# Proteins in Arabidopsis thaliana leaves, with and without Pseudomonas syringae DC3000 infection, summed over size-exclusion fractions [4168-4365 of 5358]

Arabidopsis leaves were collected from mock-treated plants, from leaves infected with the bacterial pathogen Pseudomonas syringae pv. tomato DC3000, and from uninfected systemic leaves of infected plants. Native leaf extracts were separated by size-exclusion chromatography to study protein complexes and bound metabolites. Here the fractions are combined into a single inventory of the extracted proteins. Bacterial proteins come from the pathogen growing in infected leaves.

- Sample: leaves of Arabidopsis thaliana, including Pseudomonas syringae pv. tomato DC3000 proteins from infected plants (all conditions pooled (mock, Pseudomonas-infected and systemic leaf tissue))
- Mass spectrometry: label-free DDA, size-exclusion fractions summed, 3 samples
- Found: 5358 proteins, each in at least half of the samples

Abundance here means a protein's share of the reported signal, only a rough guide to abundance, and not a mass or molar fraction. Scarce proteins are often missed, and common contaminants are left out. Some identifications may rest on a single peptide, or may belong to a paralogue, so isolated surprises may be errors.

GLC (Acyltransferase GLAUCE) [O80816]: 2.3 ppm; yfiA (Ribosome hibernation promoting factor) [Q87WT9] from Pseudomonas syringae: 2.3 ppm; DL3215C (non-specific serine/threonine protein kinase) [A8MR48]: 2.3 ppm; At5g11340 (Acyl-CoA N-acyltransferases (NAT) superfamily protein) [Q9LFM3]: 2.3 ppm; LSM5 (Sm-like protein LSM5) [Q9FKB0]: 2.3 ppm; At5g56890 (Protein kinase superfamily protein) [F4K946]: 2.3 ppm; PSPTO_3120 (Cof-like hydrolase family protein) [Q880N4] from Pseudomonas syringae: 2.3 ppm; PSPTO_0976 (Uncharacterized protein) [Q888P1] from Pseudomonas syringae: 2.2 ppm; At3g20980 (Gag-Pol-related retrotransposon family protein) [F4IWC6]: 2.2 ppm, detected in 2 of 3; SF1 (Splicing factor-like protein 1) [Q9LU44]: 2.2 ppm.
Z97341.16 (YbaK/aminoacyl-tRNA synthetase-associated domain-containing protein) [Q940I4]: 2.2 ppm; EXA1 (Protein ESSENTIAL FOR POTEXVIRUS ACCUMULATION 1) [Q9FMM3]: 2.2 ppm; At1g77480 (Aspartic proteinase Asp1) [F4I722]: 2.2 ppm; RPL31B (Large ribosomal subunit protein eL31y) [Q9STR1]: 2.2 ppm; KAS (3-oxoacyl-[acyl-carrier-protein] synthase, mitochondrial) [Q8L3X9]: 2.2 ppm; NUP205 (Nuclear pore complex protein NUP205) [F4KBW6]: 2.2 ppm; PER53 (Peroxidase 53) [Q42578]: 2.2 ppm; CCD1 (Carotenoid 9,10(9',10')-cleavage dioxygenase 1) [O65572]: 2.2 ppm; GLCNAC1PUT2 (UDP-N-acetylglucosamine diphosphorylase 2) [O64765]: 2.2 ppm; IBR5 (Protein-tyrosine-phosphatase IBR5) [Q84JU4]: 2.2 ppm.
SBT2.5 (Subtilisin-like protease SBT2.5) [O64481]: 2.2 ppm; SHL (PHD finger family protein / bromo-adjacent homology (BAH) domain-containing protein) [F4JV93]: 2.2 ppm; ARP5 (Actin-related protein 5) [Q940Z2]: 2.2 ppm; At3g04820 (Pseudouridine synthase family protein) [Q5XVC2]: 2.2 ppm; rhlE (ATP-dependent RNA helicase RhlE) [Q87V71] from Pseudomonas syringae: 2.2 ppm; At4g18253 (Receptor Serine/Threonine kinase-like protein) [A0A1P8B6P8]: 2.2 ppm; At3g02510 (Regulator of chromosome condensation (RCC1) family protein) [A0A1I9LNQ7]: 2.2 ppm; SCPL13 (Serine carboxypeptidase-like 13) [A0A1P8B0V9]: 2.2 ppm; At1g10310 (NADPH-dependent pterin aldehyde reductase) [Q9SY73]: 2.2 ppm; At4g22505 (Bifunctional inhibitor/lipid-transfer protein/seed storage 2S albumin superfamily protein) [F4JLV7]: 2.2 ppm.
At1g75300 (At1g75300) [Q9FRM1]: 2.2 ppm; HMGB5 (High mobility group B protein 5) [O49597]: 2.2 ppm, detected in 2 of 3; PSPTO_1263 (GST N-terminal domain-containing protein) [Q887M8] from Pseudomonas syringae: 2.2 ppm, detected in 2 of 3; At1g02360 (At1g02360) [Q9FZ25]: 2.2 ppm; TOC33 (Translocase of chloroplast 33, chloroplastic) [O23680]: 2.2 ppm; MGP1 (MALE GAMETOPHYTE DEFECTIVE 1) [F4III4]: 2.2 ppm; iolI (IolI protein) [Q87ZD3] from Pseudomonas syringae: 2.1 ppm; At4g08960 (Serine/threonine-protein phosphatase 2A activator) [Q9C5N3]: 2.1 ppm; GSTU8 (Glutathione S-transferase U8) [Q9SR36]: 2.1 ppm; AAE1 (Butanoate--CoA ligase AAE1) [F4HUK6]: 2.1 ppm.
iolG (Inositol 2-dehydrogenase) [Q87ZD5] from Pseudomonas syringae: 2.1 ppm, detected in 2 of 3; PPH1 (Protein phosphatase 2C 57) [P49599]: 2.1 ppm; At4g20720 (Dentin sialophosphoprotein-like protein) [F4JVM4]: 2.1 ppm; BIO3-BIO1 (Bifunctional dethiobiotin synthetase/7,8-diamino-pelargonic acid aminotransferase, mitochondrial) [B0F481]: 2.1 ppm; At3g21600 (Senescence/dehydration-associated protein-like protein) [A0A1I9LSF2]: 2.1 ppm; RPL7D (Large ribosomal subunit protein uL30w) [Q9LHP1]: 2.1 ppm; PPD3 (PsbP domain-containing protein 3, chloroplastic) [Q9S720]: 2.1 ppm; GLL22 (GDSL esterase/lipase 22) [Q1H583]: 2.1 ppm; PSPTO_0076 (YicC family protein) [Q88BE1] from Pseudomonas syringae: 2.1 ppm, detected in 2 of 3; THO5A (THO complex subunit 5A) [F4HRC1]: 2.1 ppm.
PSPTO_0330 (Inhibitor of vertebrate lysozyme) [Q88AQ6] from Pseudomonas syringae: 2.1 ppm; irp1 (Yersiniabactin polyketide/non-ribosomal peptide synthetase) [Q882M6] from Pseudomonas syringae: 2.1 ppm, detected in 2 of 3; prfB (Peptide chain release factor 2) [D3NQ16] from Pseudomonas syringae: 2.1 ppm; PSPTO_5309 (Glutamine synthetase) [Q87UI8] from Pseudomonas syringae: 2.1 ppm, detected in 2 of 3; UGT74E2 (UDP-glycosyltransferase 74E2) [Q9SYK9]: 2.1 ppm, detected in 2 of 3; HCS1 (Biotin--protein ligase 1, chloroplastic) [Q9SL92]: 2.1 ppm; KELP (RNA polymerase II transcriptional coactivator KELP) [O65155]: 2.1 ppm; At1g28580 (GDSL esterase/lipase At1g28580) [Q9FXJ2]: 2.1 ppm; STR18 (Thiosulfate sulfurtransferase 18) [Q9FKW8]: 2.1 ppm; RPL35AC (Large ribosomal subunit protein eL33y) [Q9C912]: 2.1 ppm.
metG (Methionine--tRNA ligase) [Q87XN0] from Pseudomonas syringae: 2.1 ppm, detected in 2 of 3; RGLG1 (E3 ubiquitin-protein ligase RGLG1) [Q9SS90]: 2.1 ppm; RPL24A (Large ribosomal subunit protein eL24z) [Q42347]: 2.1 ppm; HSFA1B (Heat stress transcription factor A-1b) [O81821]: 2.1 ppm; MNJ7.18 (Heat shock protein HSP20/alpha crystallin family) [Q9FGJ8]: 2.1 ppm; LARP1A (La-related protein 1A) [Q940X9]: 2 ppm; MVD2 (Diphosphomevalonate decarboxylase MVD2, peroxisomal) [F4JCU3]: 2 ppm; KJC2 (ADP-glucose pyrophosphorylase family protein) [F4IFA4]: 2 ppm; At1g34200 (At1g34200/F23M19.12) [Q9ASQ9]: 2 ppm; SG1 (protein SLOW GREEN 1, chloroplastic) [Q9LS48]: 2 ppm.
gloA (Lactoylglutathione lyase) [Q880P8] from Pseudomonas syringae: 2 ppm, detected in 2 of 3; WDR26 (WD repeat-containing protein 26 homolog) [Q9FNN2]: 2 ppm; pgi (Glucose-6-phosphate isomerase) [Q888Q7] from Pseudomonas syringae: 2 ppm, detected in 2 of 3; At2g01600 (Putative clathrin assembly protein At2g01600) [Q8LBH2]: 2 ppm; At1g33811 (GDSL esterase/lipase At1g33811) [Q8L5Z1]: 2 ppm, detected in 2 of 3; AHA11 (ATPase 11, plasma membrane-type) [Q9LV11]: 2 ppm; At3g10405 (At3g10405) [A0JQ78]: 2 ppm; RRP41L (3'-5'-exoribonuclease family protein) [A0A1P8B3Z7]: 2 ppm; ATG8A (Autophagy-related protein 8a) [Q8LEM4]: 2 ppm, detected in 2 of 3; ENODL17 (Early nodulin-like protein 17) [Q39131]: 2 ppm.
SEC221 (25.3 kDa vesicle transport protein SEC22-1) [Q94AU2]: 2 ppm; APT2 (adenine phosphoribosyltransferase) [A0A1P8AN73]: 2 ppm; KIN11 (SNF1-related protein kinase catalytic subunit alpha KIN11) [P92958]: 2 ppm; SRG1 (Protein SRG1) [Q39224]: 2 ppm; PGR5-LIKE (PGR5-LIKE A) [A0A2H1ZEN5]: 2 ppm; hisA (1-(5-phosphoribosyl)-5-[(5-phosphoribosylamino)methylideneamino] imidazole-4-carboxamide isomerase) [Q87UG3] from Pseudomonas syringae: 2 ppm; At1g71790 (F-actin-capping protein subunit beta) [Q9M9G7]: 2 ppm; RABG3F (Ras-related protein RABG3f) [Q9LS94]: 2 ppm; SNAP33 (SNAP25 homologous protein SNAP33) [Q9S7P9]: 2 ppm; ndhI (NAD(P)H-quinone oxidoreductase subunit I, chloroplastic) [P56755]: 2 ppm.
asnB (asparagine synthase (glutamine-hydrolyzing)) [Q886E6] from Pseudomonas syringae: 2 ppm, detected in 2 of 3; PVA42 (Vesicle-associated protein 4-2) [Q8VYN2]: 2 ppm; STY17 (Serine/threonine-protein kinase STY17) [Q8RWL6]: 2 ppm; PME41 (Probable pectinesterase/pectinesterase inhibitor 41) [Q8RXK7]: 2 ppm; OXR4 (TLDc domain protein) [Q682Q6]: 1.9 ppm; DJC65 (Chaperone DnaJ-domain superfamily protein) [A0A1P8ASJ9]: 1.9 ppm; GTS1 (WD repeat-containing protein GTS1) [Q944S2]: 1.9 ppm; PPR336 (Small ribosomal subunit protein mS86 (rPPR1)) [Q8LE47]: 1.9 ppm; SEC10a (Exocyst complex component SEC10a) [X5JA13]: 1.9 ppm; ATG11 (Autophagy-related protein 11) [Q9SUG7]: 1.9 ppm.
RGGA (RGG repeats nuclear RNA binding protein A) [O23523]: 1.9 ppm; MFP1 (MAR-binding filament-like protein 1) [Q9LW85]: 1.9 ppm; TPS10 (Probable alpha,alpha-trehalose-phosphate synthase [UDP-forming] 10) [O80738]: 1.9 ppm; RAD23A (Probable ubiquitin receptor RAD23a) [Q84L32]: 1.9 ppm; PSPTO_2687 (DUF1993 domain-containing protein) [Q882E1] from Pseudomonas syringae: 1.9 ppm, detected in 2 of 3; T17J13.200 (RING-type E3 ubiquitin transferase) [Q9M1Q0]: 1.9 ppm; POLA2 (DNA polymerase alpha subunit B) [F4HTP2]: 1.9 ppm; CXE6 (Probable carboxylesterase 6) [Q9SX25]: 1.9 ppm, detected in 2 of 3; RICE1 (Protein RISC-INTERACTING CLEARING 3'-5' EXORIBONUCLEASE 1) [Q9SF21]: 1.9 ppm; cheW-2 (Chemotaxis protein CheW) [Q884U8] from Pseudomonas syringae: 1.9 ppm, detected in 2 of 3.
PSPTO_2998 (VirK protein) [Q880Z8] from Pseudomonas syringae: 1.9 ppm, detected in 2 of 3; WIN2 (Probable protein phosphatase 2C 59) [Q8RXV3]: 1.9 ppm; PSPTO_0162 (3-oxoadipate enol-lactone hydrolase family protein) [Q88B57] from Pseudomonas syringae: 1.9 ppm, detected in 2 of 3; BGLU33 (Beta-glucosidase 33) [O48779]: 1.9 ppm; THA1 (low-specificity L-threonine aldolase) [A0A1P8ASQ3]: 1.9 ppm; KIN14M (Kinesin-like protein KIN-14M) [P46864]: 1.9 ppm; TIP1-2 (Aquaporin TIP1-2) [Q41963]: 1.9 ppm; minE (Cell division topological specificity factor) [Q87YC6] from Pseudomonas syringae: 1.9 ppm, detected in 2 of 3; SEC8 (Exocyst complex component SEC8) [Q93YU5]: 1.9 ppm, detected in 2 of 3; RPS2D (Small ribosomal subunit protein uS5w) [Q9SCM3]: 1.9 ppm.
At5g12320 (Ankyrin repeat family protein) [Q8GWI1]: 1.9 ppm; GNAT7 (GCN5-related N-acetyltransferase 7, chloroplastic) [Q94AC8]: 1.9 ppm; trpA (Tryptophan synthase alpha chain) [Q88B60] from Pseudomonas syringae: 1.9 ppm, detected in 2 of 3; PMD2 (Peroxisomal and mitochondrial division factor 2) [Q9SHJ6]: 1.9 ppm; RPL35D (Large ribosomal subunit protein uL29w) [Q9LZ41]: 1.9 ppm; C/VIF2 (Cell wall / vacuolar inhibitor of fructosidase 2) [O49603]: 1.9 ppm; LTO1 (Thiol-disulfide oxidoreductase LTO1) [Q8L540]: 1.9 ppm; LTPG5 (Non-specific lipid transfer protein GPI-anchored 5) [Q9LJ86]: 1.9 ppm; DAAR1 (At4g02850) [Q66GM9]: 1.9 ppm; PSPTO_3256 (Iron ABC transporter, periplasmic iron-binding protein, putative) [Q880B6] from Pseudomonas syringae: 1.9 ppm.
ECT10 (YTH domain-containing family protein) [Q8VYH3]: 1.8 ppm; At5g53180 (Polypyrimidine tract-binding protein homolog 2) [Q9FGL9]: 1.8 ppm; PSPTO_0725 (Acetyltransferase, GNAT family) [Q889M4] from Pseudomonas syringae: 1.8 ppm, detected in 2 of 3; MBS2 (Protein METHYLENE BLUE SENSITIVITY 2) [Q9FFD8]: 1.8 ppm, detected in 2 of 3; At2g34460 (Uncharacterized protein At2g34460, chloroplastic) [Q8H124]: 1.8 ppm; At2g13440 (Glucose-inhibited division family A protein) [Q9SHS2]: 1.8 ppm; GGH1 (Gamma-glutamyl hydrolase 1) [Q9SYL6]: 1.8 ppm; DJA6 (Chaperone protein dnaJ A6, chloroplastic) [Q9SJZ7]: 1.8 ppm; PH1 (Pleckstrin homology domain-containing protein 1) [Q9ST43]: 1.8 ppm; At1g15790 (F7H2.13 protein) [Q9LMQ5]: 1.8 ppm.
JAR1 (Jasmonoyl--L-amino acid synthetase JAR1) [Q9SKE2]: 1.8 ppm; At5g41770 (Crooked neck protein, putative / cell cycle protein) [F4JZX8]: 1.8 ppm; At4g29530 (Pyridoxal phosphate phosphatase-related protein) [A0A1P8B4E1]: 1.8 ppm; IPT9 (tRNA dimethylallyltransferase 9) [Q9C5J6]: 1.8 ppm; APUM3 (Pumilio homolog 3) [Q9ZW02]: 1.8 ppm; mmsA-1 (methylmalonate-semialdehyde dehydrogenase (CoA acylating)) [Q889H4] from Pseudomonas syringae: 1.8 ppm; F18O21_250 (Potassium transporter) [Q9LYL4]: 1.8 ppm; xylF (D-xylose-binding periplasmic protein) [Q880Z3] from Pseudomonas syringae: 1.8 ppm, detected in 2 of 3; PRL2 (Protein pleiotropic regulator PRL2) [Q39190]: 1.8 ppm; MOS14 (Transportin MOS14) [Q8GUL2]: 1.8 ppm.
At1g13730 (At1g13730) [Q9LMX6]: 1.8 ppm; HHL1 (Protein HHL1, chloroplastic) [Q8LDL0]: 1.8 ppm; hemB (Delta-aminolevulinic acid dehydratase) [Q87UP5] from Pseudomonas syringae: 1.8 ppm; RPL21A (Large ribosomal subunit protein eL21z/eL21y) [Q43291]: 1.8 ppm; F26K9_240 (At3g62810) [Q9LZI4]: 1.8 ppm; PSPTO_0079 (Exodeoxyribonuclease III, putative) [Q88BD8] from Pseudomonas syringae: 1.8 ppm, detected in 2 of 3; PSPTO_2290 (2-methylaconitate cis-trans isomerase PrpF) [Q883R0] from Pseudomonas syringae: 1.8 ppm; PDP2 (PWWP domain-containing protein 2) [Q9SF36]: 1.8 ppm; rfbC-1 (dTDP-4-dehydrorhamnose 3,5-epimerase) [Q888E9] from Pseudomonas syringae: 1.8 ppm; PSPTO_3176 (Neutral metalloproteinase) [Q880I1] from Pseudomonas syringae: 1.8 ppm, detected in 2 of 3.
PLC2 (Phosphoinositide phospholipase C) [F4IX90]: 1.8 ppm; RPS4D (Small ribosomal subunit protein eS4x) [Q8VYK6]: 1.8 ppm; At1g18410 (P-loop containing nucleoside triphosphate hydrolases superfamily protein) [A0A1P8AVE8]: 1.8 ppm; At4g11860 (FAM63A-like protein (DUF544)) [Q8LE63]: 1.8 ppm; At2g43235 (Phosphoribosylformylglycinamidine synthase) [Q56Y19]: 1.8 ppm; ALF4 (Aberrant root formation protein) [A0A1P8BFN5]: 1.8 ppm; PSPTO_0558 (DUF3530 family protein) [Q88A39] from Pseudomonas syringae: 1.8 ppm; At3g16565 (Threonyl and alanyl tRNA synthetase second additional domain-containing protein) [A0A1I9LMV9]: 1.8 ppm; UBC1 (Ubiquitin-conjugating enzyme E2 1) [P25865]: 1.8 ppm; At5g10770 (Aspartyl protease family protein At5g10770) [Q8S9J6]: 1.8 ppm.
XDH2 (Xanthine dehydrogenase 2) [F4JLI5]: 1.8 ppm; RIP2 (ROP interactive partner 3) [A0A1P8AZ83]: 1.8 ppm; ychF (Ribosome-binding ATPase YchF) [Q888C9] from Pseudomonas syringae: 1.8 ppm, detected in 2 of 3; F6I1.13 (Small ribosomal subunit protein mS29) [Q8W4K2]: 1.8 ppm; At5g51140 (RNA pseudouridine synthase 7) [Q9LU60]: 1.8 ppm; FER (Receptor-like protein kinase FERONIA) [Q9SCZ4]: 1.7 ppm; ISCA (Iron-sulfur assembly protein IscA, chloroplastic) [Q9XIK3]: 1.7 ppm; At1g50570 (At1g50570) [Q9LPS7]: 1.7 ppm; PER4 (Peroxidase 4) [Q9LE15]: 1.7 ppm; PPX1 (Serine/threonine-protein phosphatase PP-X isozyme 1) [P48529]: 1.7 ppm.
PSPTO_2745 (Acyl-CoA dehydrogenase family protein) [Q881Y6] from Pseudomonas syringae: 1.7 ppm; FY (Transducin/WD40 repeat-like superfamily protein) [A0A1P8BCM2]: 1.7 ppm; ATFDB4 (F-box protein (DUF295)) [F4HSY9]: 1.7 ppm; MAIN (Protein MAINTENANCE OF MERISTEMS) [Q9LMT7]: 1.7 ppm; GLO5 (Glycolate oxidase 3) [O49506]: 1.7 ppm; CPN10-1 (10 kDa chaperonin 1, chloroplastic) [Q9M1C2]: 1.7 ppm; purC (Phosphoribosylaminoimidazole-succinocarboxamide synthase) [Q87Y59] from Pseudomonas syringae: 1.7 ppm, detected in 2 of 3; PAE8 (Pectin acetylesterase 8) [Q6DBP4]: 1.7 ppm; DBR1 (Debranching enzyme 1) [A0A1P8B568]: 1.7 ppm; FH (Frataxin, mitochondrial) [Q9ZR07]: 1.7 ppm.
At5g22880 (Histone H2B.10) [Q9FFC0]: 1.7 ppm; oprI (Outer membrane lipoprotein OprI) [Q883S8] from Pseudomonas syringae: 1.7 ppm; At4g36680 (Small ribosomal subunit protein mL103 (rPPR7)) [Q9M065]: 1.7 ppm, detected in 2 of 3; At1g23100 (Protein groES) [Q8LDC9]: 1.7 ppm; PAP8 (acid phosphatase) [A0A1P8B2S6]: 1.7 ppm; SOBIR1 (Leucine-rich repeat receptor-like serine/threonine/tyrosine-protein kinase SOBIR1) [Q9SKB2]: 1.7 ppm; PSPTO_5394 (Carbon-nitrogen hydrolase family protein) [Q87UB1] from Pseudomonas syringae: 1.7 ppm; At1g03210 (F15K9.19 protein) [Q9ZVS2]: 1.7 ppm.